== Amuc_0859, Anion transporter in Akkermansia muciniphila ==

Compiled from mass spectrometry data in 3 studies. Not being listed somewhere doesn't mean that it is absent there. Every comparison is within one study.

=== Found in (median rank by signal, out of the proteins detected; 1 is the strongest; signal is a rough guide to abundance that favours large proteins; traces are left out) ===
  cultured cells: rank 480 of 1100 (2 studies, 340 to 630)
  feces (Mus musculus with Bacteroides caecimuris with Akkermansia muciniphila): rank 1600 of 3900 (1 study)

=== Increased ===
  added Akkermansia muciniphila vs Bacteroides caecimuris alone, in control mice — feces of gnotobiotic mice colonized with Bacteroides caecimuris — quantified only in wild type, +Akkermansia (n=6)
  added Akkermansia muciniphila vs Bacteroides caecimuris alone, in Hsp60-deleted mice — feces of gnotobiotic mice colonized with Bacteroides caecimuris — quantified only in Hsp60 deletion, +Akkermansia (n=6)